**rep (ATP-dependent DNA helicase Rep), Pseudomonas aeruginosa [Q9HTQ8]**

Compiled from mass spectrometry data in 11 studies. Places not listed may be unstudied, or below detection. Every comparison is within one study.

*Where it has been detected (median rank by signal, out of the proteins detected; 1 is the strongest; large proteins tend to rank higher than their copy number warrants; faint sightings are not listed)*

- cultured cells (Pseudomonas aeruginosa with Pseudomonas phage phiKZ) [#940 of 3000 (2 studies, 800 to 1100)]
- cultured cells (Pseudomonas aeruginosa with Pseudomonas phage WCHPA-P1) [#1500 of 3400 (1 study)]
- cultured cells [#2100 of 3300 (9 studies, middle half 1600 to 2100)]

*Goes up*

- Pseudomonas aeruginosa UCBPP-PA14 cells in MOPS minimal medium; nutrient-replete growth vs 48 h nitrogen starvation: 6.2x (n=4)